XP_020932660 (NAD(P) transhydrogenase, mitochondrial isoform X1), Sus scrofa

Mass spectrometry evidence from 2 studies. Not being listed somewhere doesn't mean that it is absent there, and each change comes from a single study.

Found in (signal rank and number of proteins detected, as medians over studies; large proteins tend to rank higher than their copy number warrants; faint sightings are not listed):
* liver [rank 220 of 1500 (1 study)]
* adenohypophysis [rank 910 of 2600 (1 study)]

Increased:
* GHR knockout vs wild type [adenohypophysis of 6-month-old pigs]: 1.5x (n=4)